Escherichia coli DNA primase (dnaG)

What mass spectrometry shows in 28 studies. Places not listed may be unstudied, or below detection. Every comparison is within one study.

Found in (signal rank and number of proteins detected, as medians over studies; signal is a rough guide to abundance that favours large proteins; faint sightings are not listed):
cultured cells (Escherichia coli with Escherichia virus T7)	rank 1100 of 2700 (1 study)
cultured cells	rank 1200 of 2200 (22 studies, middle half 1100 to 1400)

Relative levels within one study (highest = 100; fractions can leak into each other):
fractions of cultured cells: membrane vesicles, gradient fraction 8 100, membrane vesicles, gradient fraction 7 100, membrane vesicles 98, membrane vesicles, gradient fraction 11 95, down to membrane vesicles, gradient fraction 3 57

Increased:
90 min outgrowth vs stationary phase (0 min) [Escherichia coli K-12 cells growing in LB]: 3x (n=2)
rpoB H526Y mutant vs wild type [Escherichia coli MG1655 cultures grown to mid-log phase]: 2x (n=3)
hfq deletion vs wild type [Escherichia coli K-12 MG1655 cells grown in Gutnick minimal medium and nitrogen-starved for 24 h]: 1.4x (n=3)
nitroxoline-resistant mutant M10 vs wild type [Escherichia coli ATCC 25922 grown to early stationary phase in Mueller-Hinton broth]: 1.9x (n=4)
evolved K4Me1 vs K4e parental strain, during mevalonate production [engineered formatotrophic Escherichia coli K4 strains carrying the mevalonate pathway plasmid]: 4.6x (n=4)
evolved K4Me2 vs K4e parental strain, during mevalonate production [engineered formatotrophic Escherichia coli K4 strains carrying the mevalonate pathway plasmid]: 8.4x (n=4)

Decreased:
periplasmic hGH production (Hbp signal peptide) vs empty vector [Escherichia coli W3110 Δrha cells carrying a rhamnose-inducible expression vector, grown in LB]: 2.1x (n=3)
periplasmic hGH production (OmpA signal peptide) vs empty vector [Escherichia coli W3110 Δrha cells carrying a rhamnose-inducible expression vector, grown in LB]: 2.1x (n=3)
periplasmic hGH production (PhoA signal peptide) vs empty vector [Escherichia coli W3110 Δrha cells carrying a rhamnose-inducible expression vector, grown in LB]: 2x (n=3)
nanopillar surface NW-850-5 vs smooth titanium control surface [Escherichia coli K12 cells recovered from titanium discs after 24 h]: 2.4x (n=3)
sdsR deletion vs wild type [Escherichia coli K-12 MG1655 cells grown in Gutnick minimal medium and nitrogen-starved for 24 h]: 1.5x (n=3)